LOC100816963 (1,4-alpha-glucan branching enzyme) in Glycine max [I1JPY7]

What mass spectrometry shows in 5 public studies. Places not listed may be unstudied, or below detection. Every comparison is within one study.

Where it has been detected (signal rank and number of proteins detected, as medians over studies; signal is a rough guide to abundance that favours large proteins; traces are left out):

* root: no. 660 of 5500 (1 study)
* miso (microbial community with Glycine max): no. 690 of 1200 (1 study)
* radicle: no. 1300 of 3100 (1 study)
* leaf: no. 1900 of 4500 (2 studies, 760 to 3000)